# Proteome of cultured Bartonella quintana cells, two strains combined

Bartonella quintana is a Gram-negative bacterium spread by body lice that causes trench fever, endocarditis and, in people with weakened immunity, bacillary angiomatosis. Cultured bacteria from two strains, one of them JK 31, were digested in solution. The peptides were separated by strong cation exchange and then by reversed-phase nano-LC before tandem mass spectrometry. Protein amounts here are estimated from spectral counts, with both strains combined.

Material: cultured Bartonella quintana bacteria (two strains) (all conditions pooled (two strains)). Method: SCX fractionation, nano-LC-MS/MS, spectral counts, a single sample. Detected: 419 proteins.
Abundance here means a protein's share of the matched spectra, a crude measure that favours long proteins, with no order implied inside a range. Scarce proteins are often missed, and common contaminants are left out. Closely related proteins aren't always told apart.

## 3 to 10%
* Chaperonin GroEL (groEL)

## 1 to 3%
* Peptidyl-prolyl cis-trans isomerase (BQ01880)
* BQ09890
* Putative uncharacterized protein (BQ12960)
* Chaperone protein DnaK (dnaK)
* Outer membrane protein (omp89)
* DNA-directed RNA polymerase subunit beta (rpoB)
* DNA-directed RNA polymerase subunit beta' (rpoC)
* Elongation factor Tu 1 (tuf1)

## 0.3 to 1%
* Aspartate aminotransferase a (aatA)
* Aconitate hydratase (acnA)
* Acetyl-coenzyme A synthetase (acsA)
* Adenosylhomocysteinase (ahcY)
* Aldehyde dehydrogenase (aldA)
* ATP synthase subunit alpha (atpA)
* ATP synthase subunit beta (atpD)
* ATP synthase subunit b 2 (atpF2)
* Putative uncharacterized protein (BQ02210)
* Periplasmic phosphate binding protein (BQ02300)
* ABC transporter, periplasmic amino acid-binding protein (BQ06860)
* Outer membrane protein (BQ08370)
* ABC transporter, ATP-binding protein (BQ09000)
* Putative uncharacterized protein (BQ09040)
* ABC transporter, periplasmic oligopeptide-binding protein (BQ09570)
* Putative uncharacterized protein (BQ10800)
* Putative uncharacterized protein (BQ11780)
* Putative uncharacterized protein (BQ12090)
* Putative uncharacterized protein (BQ13290)
* Carbamoyl-phosphate synthase large chain (carB)
* ATP-dependent clp protease, ATP-binding subunit clpB (clpB)
* Competence lipoprotein comL (comL)
* 4-hydroxy-tetrahydrodipicolinate synthase (dapA)
* 2,3,4,5-tetrahydropyridine-2,6-dicarboxylate N-succinyltransferase (dapD)
* DNA polymerase III, beta chain (dnaN)
* Enolase (eno)
* Enoyl-[acyl-carrier-protein] reductase (fabI2)
* Fructose-bisphosphate aldolase (fbaB)
* ATP-dependent zinc metalloprotease FtsH (ftsH)
* Fumarate hydratase c (fumC)
* Elongation factor G (fusA)
* Glyceraldehyde 3-phosphate dehydrogenase (gap)
* Glutamine synthetase (glnA1)
* Glutamine synthetase (glnA2)
* Glycerol-inducible protein (glpX)
* Citrate synthase (gltA)
* Glutamate /aspartate transport ATP-binding protein (gltL)
* Serine hydroxymethyltransferase (glyA)
* Transcription elongation factor GreA (greA)
* Co-chaperonin GroES (groES)
* Protein GrpE (grpE)
* Inosine-5'-monophosphate dehydrogenase (guaB)
* Hemin binding protein a (hbpA)
* Hemin binding protein d (hbpD)
* Hemin binding protein E (hbpE)
* FtsH protease activity modulator hflC (hflC)
* Protease subunit hflK (hflK)
* ATP-dependent protease ATPase subunit HslU (hslU)
* Serine protease (htrA1)
* DNA-binding protein (hupB)
* Heme receptor (hutA)
* Periplasmic hemin-binding protein (hutB)
* Small heat shock protein (ibpA2)
* NADP-dependent isocitrate dehydrogenase (icdA)
* Translation initiation factor IF-2 (infB)
* Invasion-associated protein B (invB)
* Signal peptidase I (lebB)
* Malate dehydrogenase (mdh)
* Ribonucleoside-diphosphate reductase (nrdE)
* Ribonucleotide reductase beta-chain (nrdF)
* Nitrogen regulation protein (ntrX)
* N utilization substance protein A (nusA)
* Peptidoglycan-associated lipoprotein (pal)
* Pyruvate dehydrogenase E1 component, alpha subunit (pdhA)
* Pyruvate dehydrogenase E1 component beta subunit (pdhB)
* Dihydrolipoamide acetyltransferase (E2) (pdhC)
* Dihydrolipoyl dehydrogenase (pdhD1)
* Dihydrolipoyl dehydrogenase (pdhD2)
* Aminopeptidase N (pepN)
* PmbA protein, maturation of antibiotic mccb17 (pmbA)
* Polyribonucleotide nucleotidyltransferase (pnp)
* Pyruvate phosphate dikinase (ppdK)
* Bifunctional purine biosynthesis protein PurH (purH)
* Transcription termination factor Rho (rho)
* Large ribosomal subunit protein uL3 (rplC)
* 30s ribosomal protein s1 (rpsA)
* Small ribosomal subunit protein uS2 (rpsB)
* Small ribosomal subunit protein uS3 (rpsC)
* Small ribosomal subunit protein uS4 (rpsD)
* Small ribosomal subunit protein uS5 (rpsE)
* Succinate dehydrogenase, flavoprotein subunit (sdhA)
* Protein translocase subunit SecA (secA)
* Phosphoserine aminotransferase (serC)
* Superoxide dismutase (sodB)
* Single-stranded DNA-binding protein (ssb)
* Alpha-ketoglutarate dehydrogenase (sucA)
* Dihydrolipoyllysine-residue succinyltransferase component of 2-oxoglutarate dehydrogenase complex (sucB)
* Succinate--CoA ligase [ADP-forming] subunit beta (sucC)
* Succinyl-CoA ligase (sucD)
* Trigger factor (tig)
* Transketolase (tktA)
* TldD protein (tldD)
* Elongation factor Ts (tsf)
* Glycerol-3-phosphate-binding periplasmic protein ugpB (ugpB)
* Multidrug resistance protein vceA (vceA)
* Amino-acid ABC transporter binding protein (ybeJ)

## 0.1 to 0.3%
* Acetyl-coenzyme A carboxylase carboxyl transferase subunit alpha (accA)
* Biotin carboxylase (accC)
* Acyl carrier protein (acpP)
* Adenylate kinase (adk)
* Alanine--tRNA ligase (alaS)
* Acetylglutamate kinase (argB)
* Arginine--tRNA ligase (argS)
* Aspartate-semialdehyde dehydrogenase (asd)
* Aspartate--tRNA(Asp/Asn) ligase (aspS)
* ATP synthase subunit b 1 (atpF1)
* Putative uncharacterized protein (BQ00180)
* Putative uncharacterized protein (BQ00570)
* Putative uncharacterized protein (BQ00580)
* Transcriptional regulator (BQ02090)
* Aminopeptidase (BQ02360)
* Putative uncharacterized protein (BQ02380)
* Putative uncharacterized protein (BQ02530)
* GTP-binding protein (BQ03260)
* Putative uncharacterized protein (BQ04600)
* Putative uncharacterized protein (BQ04800)
* Putative uncharacterized protein (BQ05450)
* Putative uncharacterized protein (BQ05860)
* ATP-dependent transporter (BQ05960)
* Putative uncharacterized protein (BQ06250)
* Hydrolase (BQ06260)
* Putative uncharacterized protein (BQ06810)
* Glutaredoxin (BQ07520)
* Putative uncharacterized protein (BQ07710)
* Putative uncharacterized protein (BQ08670)
* Outer membrane protein (BQ09140)
* Putative uncharacterized protein (BQ09470)
* DegT /dnrJ /eryC1 /strS family protein (BQ09500)
* Putative uncharacterized protein (BQ10410)
* Probable transcriptional regulatory protein BQ11790 (BQ11790)
* ABC transporter, ATP-binding protein (BQ11960)
* UPF0335 protein BQ12070 (BQ12070)
* Putative uncharacterized protein (BQ12390)
* SapC-related protein (BQ12760)
* Putative uncharacterized protein (BQ13000)
* Putative uncharacterized protein (BQ13300)
* Putative uncharacterized protein (BQ13390)
* ATP-dependent Clp protease proteolytic subunit (clpP)
* Cytochrome o ubiquinol oxidase subunit II (cyoA)
* Cytochrome o ubiquinol oxidase subunit I (cyoB)
* 4-hydroxy-tetrahydrodipicolinate reductase (dapB)
* Chaperone protein DnaJ (dnaJ)
* Electron transfer flavoprotein beta-subunit (etfB)
* 3-hydroxydecanoyl-[acyl-carrier-protein ] dehydratase (fabA)
* 3-oxoacyl-[acyl-carrier-protein ] synthase I (fabB)
* Malonyl CoA-acyl carrier protein transacylase (fabD)
* 3-oxoacyl-(Acyl carrierprotein) reductase (fabG)
* Enoyl-[acyl-carrier-protein] reductase (fabI1)
* Ferric anguibactin-binding protein (fatB)
* Ribosome-recycling factor (frr)
* Cell division protein ftsZ (ftsZ)
* Aspartyl/glutamyl-tRNA(Asn/Gln) amidotransferase subunit B (gatB)
* Glycine dehydrogenase (decarboxylating) (gcvP)
* Aminomethyltransferase (gcvT)
* Glutamine--fructose-6-phosphate aminotransferase [isomerizing] (glmS)
* Glutathione reductase (gor)
* Glutathione synthetase (gshB)
* GMP synthase [glutamine-hydrolyzing] (guaA)
* DNA gyrase subunit a (gyrA)
* DNA gyrase subunit B (gyrB)
* Hemin degrading protein (hemS)
* Heat-inducible transcription repressor HrcA (hrcA)
* Integration host factor subunit alpha (ihfA)
* Isoleucine--tRNA ligase (ileS)
* Ketol-acid reductoisomerase (NADP(+)) (ilvC)
* 4-hydroxy-3-methylbut-2-enyl diphosphate reductase (ispH)
* Cytoplasmic membrane protein (lemA)
* Aspartokinase (lysC)
* Methionine aminopeptidase (map)
* Methionyl-tRNA synthetase (metS)
* UDP-N-acetylmuramoylalanyl-D-glutamate-2,6-diaminopimelate ligase (murE)
* Nucleoside diphosphate kinase (ndk)
* Transcription antitermination protein nusG (nusG)
* Oligopeptide transport ATP-binding protein (oppD)
* 3-methyl-2-oxobutanoate hydroxymethyltransferase (panB)
* Phosphoglycerate kinase (pgk)
* Phenylalanine--tRNA ligase beta subunit (pheT)
* Nicotinate phosphoribosyltransferase (pncB)
* Inorganic pyrophosphatase (ppa)
* Peptidyl-prolyl cis-trans isomerase (ppiB1)
* Pyrroline-5-carboxylate reductase (proC)
* Phosphatidylserine decarboxylase proenzyme (psd)
* Adenylosuccinate synthetase (purA)
* Adenylosuccinate lyase (purB)
* Phosphoribosylaminoimidazole-succinocarboxamide synthase (purC)
* Amidophosphoribosyltransferase (purF)
* Phosphoribosylformylglycinamidine synthase subunit PurL (purL)
* Phosphoribosylformylglycinamidine synthase subunit PurQ (purQ)
* Aspartate carbamoyltransferase catalytic subunit (pyrB)
* Dihydroorotase (pyrC1)
* Dihydroorotase (pyrC2)
* Uridylate kinase (pyrH)
* Protein RecA (recA)
* Ribosome maturation factor RimP (rimP)
* Ribonuclease E (rne)
* Ribose-5-phosphate isomerase A (rpiA)
* Large ribosomal subunit protein uL1 (rplA)
* Large ribosomal subunit protein uL2 (rplB)
* Large ribosomal subunit protein uL4 (rplD)
* Large ribosomal subunit protein uL6 (rplF)
* Large ribosomal subunit protein bL9 (rplI)
* Large ribosomal subunit protein uL10 (rplJ)
* Large ribosomal subunit protein bL12 (rplL)
* Large ribosomal subunit protein uL14 (rplN)
* Large ribosomal subunit protein uL16 (rplP)
* Large ribosomal subunit protein bL17 (rplQ)
* Large ribosomal subunit protein uL18 (rplR)
* Large ribosomal subunit protein bL19 (rplS)
* Large ribosomal subunit protein bL25 (rplY)
* DNA-directed RNA polymerase subunit alpha (rpoA)
* RNA polymerase sigma factor (rpoD)
* DNA-directed RNA polymerase subunit omega (rpoZ)
* Small ribosomal subunit protein bS6 (rpsF)
* Small ribosomal subunit protein uS7 (rpsG)
* Small ribosomal subunit protein uS8 (rpsH)
* Small ribosomal subunit protein uS9 (rpsI)
* Small ribosomal subunit protein uS11 (rpsK)
* Small ribosomal subunit protein uS12 (rpsL)
* Small ribosomal subunit protein uS13 (rpsM)
* Small ribosomal subunit protein uS14 (rpsN)
* Small ribosomal subunit protein uS15 (rpsO)
* Small ribosomal subunit protein bS16 (rpsP)
* Small ribosomal subunit protein uS17 (rpsQ)
* Small ribosomal subunit protein bS18 (rpsR)
* Small ribosomal subunit protein uS19 (rpsS)
* Succinate dehydrogenase, iron-sulfur protein (sdhB)
* Serine--tRNA ligase (serS)
* Protease sohB (sohB)
* Threonine--tRNA ligase (thrS)
* Triosephosphate isomerase (tpiA)
* Potassium uptake protein (trkA)
* GTP-binding protein typA (typA)
* Iron transport protein yfeA (yfeA)

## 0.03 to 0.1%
* Acetyl-coenzyme A carboxylase carboxyl transferase subunit beta (accD)
* Acyl carrier protein (acpP2)
* Acetylornithine aminotransferase (argD)
* Arginine biosynthesis bifunctional protein ArgJ (argJ)
* 3-phosphoshikimate 1-carboxyvinyltransferase (aroA)
* ATP synthase gamma chain (atpG)
* ATP synthase subunit delta (atpH)
* Bacterioferritin comigratory protein (bcp)
* Putative uncharacterized protein (BQ00080)
* Hypothetical NADH-ubiquinone oxidoreductase (BQ00300)
* Putative uncharacterized protein (BQ00440)
* Putative uncharacterized protein (BQ00970)
* Putative uncharacterized protein (BQ01020)
* Putative uncharacterized protein (BQ02350)
* Putative uncharacterized protein (BQ02560)
* 2'-deoxycytidine 5'-triphosphate deaminase (BQ02580)
* Oxidoreductase (BQ02920)
* Processing protease protein (BQ03660)
* Putative uncharacterized protein (BQ03750)
* Protein-export membrane protein (BQ04850)
* Malate oxidoreductase (BQ05320)
* Putative uncharacterized protein (BQ05330)
* ABC transporter subunit (BQ05950)
* Cold shock protein (BQ06280)
* Putative uncharacterized protein (BQ07410)
* Putative uncharacterized protein (BQ07480)
* Exopolyphosphatase (BQ07580)
* Putative uncharacterized protein (BQ07600)
* Regulatory protein (BQ09360)
* Putative uncharacterized protein (BQ09480)
* Putative uncharacterized protein (BQ09900)
* Putative uncharacterized protein (BQ10260)
* Putative uncharacterized protein (BQ10440)
* Putative uncharacterized protein (BQ11000)
* Transport protein transmembrane (BQ12200)
* Putative uncharacterized protein (BQ12910)
* Putative uncharacterized protein (BQ13240)
* Outer membrane lipoprotein (BQ13470)
* Carbamoyl phosphate synthase small chain (carA)
* Phosphatidate cytidyltransferase (cdsA1)
* Endopeptidase clp ATP-binding chain a (clpA)
* ATP-dependent Clp protease ATP-binding subunit ClpX (clpX)
* Carboxy-terminal processing protease ctpA (ctpA)
* Cell cycle transcriptional regulator ctra (ctrA)
* D-serine /D-alanine /glycine transporter (cycA)
* Cysteine--tRNA ligase (cysS)
* Peptide deformylase (def)
* DnaK suppressor protein (dksA)
* Heat shock protein DnaJ (dnaJ2)
* Electron transfer flavoprotein alpha-subunit (etfA)
* 3-oxoacyl-[acyl-carrier-protein] synthase 2 (fabF1)
* Methionyl-tRNA formyltransferase (fmt)
* Bifunctional protein FolD (folD)
* Cell division protein ftsY (ftsY)
* UTP-glucose-1-phosphate uridylyltransferase (galU)
* Glutamyl-tRNA(Gln) amidotransferase subunit A (gatA)
* Hydroxyacylglutathione hydrolase (gloB)
* Glutamate--tRNA ligase 1 (gltX1)
* Glutamate--tRNA ligase 2 (gltX2)
* Glycyl-tRNA synthetase beta chain (glyS)
* Guanylate kinase (gmk)
* 2,3-bisphosphoglycerate-dependent phosphoglycerate mutase (gpmA)
* Hemin binding protein c (hbpC)
* RNA-binding protein Hfq (hfq)
* Histidine--tRNA ligase (hisS)
* Heat shock protein (htrA2)
* Histidine ammonia-lyase (hutH)
* Trans-acting regulatory protein hvrA (hvrA)
* Integration host factor subunit beta (ihfB)
* Branched-chain amino acid aminotransferase (ilvE)
* Translation initiation factor IF-3 (infC)
* Octaprenyl-diphosphate synthase (ispB)
* 3-deoxy-manno-octulosonate cytidylyltransferase (kdsB)
* Alpha-ketoglutarate permease (kgtP)
* Elongation factor 4 (lepA)
* L-lactate dehydrogenase (lldD)
* Diaminopimelate decarboxylase (lysA)
* Lysyl-tRNA synthetase (lysS)
* NADP-dependent malic enzyme (maeB)
* UDP-N-acetylglucosamine 1-carboxyvinyltransferase (murA)
* UDP-N-acetylmuramate--L-alanine ligase (murC)
* DNA mismatch repair protein MutS (mutS)
* Mutator mutT protein (mutT)
* Nitrogenase cofactor synthesis protein nifS (nifS2)
* Nodulation protein n (nodN)
* NADH dehydrogenase I, E subunit (nuoE)
* NADH-quinone oxidoreductase (nuoG)
* Inner membrane protein oxaA (oxaA)
* Pantothenate synthetase (panC)
* Chromosome partitioning protein, parb (parB)
* Topoisomerase IV subunit a (parC)
* DNA gyrase subunit B (parE)
* Protein-L-isoaspartate(D-aspartate) O-methyltransferase (pcm2)
* Leucyl aminopeptidase (pepA)
* Phenylalanine--tRNA ligase alpha subunit (pheS)
* Phosphate transport system protein phoU (phoU)
* Ribose-phosphate pyrophosphokinase (prsA)
* Phosphate import ATP-binding protein PstB (pstB)
* Phosphoribosylamine-glycine ligase (purD)
* Phosphoribosylaminoimidazole carboxylase I (purE)
* Phosphoribosylaminoimidazole carboxylase II (purK)
* Orotidine 5'-phosphate decarboxylase (pyrF)
* CTP synthase (pyrG)
* Single-stranded-DNA-specific exonuclease (recJ)
* GTP cyclohydrolase II (ribA)
* Rare lipoprotein A (rlpA)
* Pseudouridine synthase (rluD)
* Ribonuclease d (rnd1)
* Large ribosomal subunit protein uL5 (rplE)
* Large ribosomal subunit protein uL11 (rplK)
* Large ribosomal subunit protein uL13 (rplM)
* Large ribosomal subunit protein uL15 (rplO)
* Large ribosomal subunit protein bL20 (rplT)
* Large ribosomal subunit protein bL21 (rplU)
* Large ribosomal subunit protein uL23 (rplW)
* Large ribosomal subunit protein bL28 (rpmB)
* Large ribosomal subunit protein bL31 (rpmE)
* Large ribosomal subunit protein bL35 (rpmI)
* Small ribosomal subunit protein uS10 (rpsJ)
* Small ribosomal subunit protein bS20 (rpsT)
* Small ribosomal subunit protein bS21 (rpsU)
* Protein-export membrane protein (secD)
* Preprotein translocase secY subunit (secY)
* SurF1 family protein (Surfeit 1) (surF1)
* Probable transaldolase (tal)
* Phosphomethylpyrimidine synthase (thiC)
* Thiazole synthase (thiG)
* Tol-Pal system protein TolB (tolB)
* DNA topoisomerase (topA)
* Tryptophanyl-tRNA synthetase (trpS)
* Thioredoxin (trxA)
* Thioredoxin reductase (trxB)
* Prephenate dehydrogenase / cyclohexadienyl dehydrogenase (tyrC)
* Tyrosine--tRNA ligase (tyrS)
* Ubiquinone biosynthesis O-methyltransferase (ubiG)
* Valine--tRNA ligase (valS)
* Exodeoxyribonuclease 7 small subunit (xseB)

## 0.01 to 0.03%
* Nucleoid-associated protein BQ02190 (BQ02190)
* Putative uncharacterized protein (BQ03400)
* Antigen (Virulence determinant) (Lipoptrotein) (BQ04790)
* Response regulator (BQ05210)
* Putative uncharacterized protein (BQ05790)
* Putative uncharacterized protein (BQ05930)
* Acyl-CoA dehydrogenase (BQ06370)
* Amino-acid ABC transporter (BQ06890)
* Putative uncharacterized protein (BQ07030)
* Sensor histidine kinase (BQ07400)
* Sco1/2 family protein (BQ08730)
* Aminopeptidase p protein (BQ08750)
* Cold shock protein (BQ09250)
* Transcription regulator (Lysr family) (BQ09270)
* ABC transporter, permease protein (BQ09550)
* Putative uncharacterized protein (BQ10230)
* Putative uncharacterized protein (BQ10720)
* dTTP/UTP pyrophosphatase (BQ11190)
* Putative uncharacterized protein (BQ12130)
* Transcriptional factor regulator (BQ12150)
* Response regulator (divK)
* Signal recognition particle protein (ffh)
* Cell division protein ftsE (ftsE)
* Amino acid permease (gltJ)
* Hemin import ATP-binding protein HmuV (hmuV)
* Protease HtpX homolog (htpX)
* ATP-dependent protease lon (lon1)
* Acyl-[acyl-carrier-protein]--UDP-N-acetylglucosamine O-acyltransferase (lpxA)
* tRNA uridine 5-carboxymethylaminomethyl modification enzyme MnmG (mnmG)
* UDP-N-acetylmuramoyl-tripeptide--D-alanyl-D-alanine ligase (murF)
* Na(+)/H(+) antiporter NhaA (nhaA)
* NADH-quinone oxidoreductase subunit C (nuoC)
* NADH dehydrogenase I, F subunit (nuoF)
* Phosphate acyltransferase (plsX)
* Ribosomal protein L11 methyltransferase (prmA)
* Phosphoribosylformylglycinamidine cyclo-ligase (purM)
* DNA repair protein recN (recN)
* RNA pyrophosphohydrolase (rppH)
* Holliday junction branch migration complex subunit RuvB (ruvB)
* L-serine dehydratase (sdaA)

The chaperones GroEL and DnaK and elongation factor Tu lead the list, as is typical for a bacterial proteome. The outer membrane protein Omp89 and the hemin-binding proteins HbpA and HbpE also rank highly; the Hbp proteins bind heme, which Bartonella needs in large amounts from its host. Because the two strains are pooled, differences between them cannot be read from this list.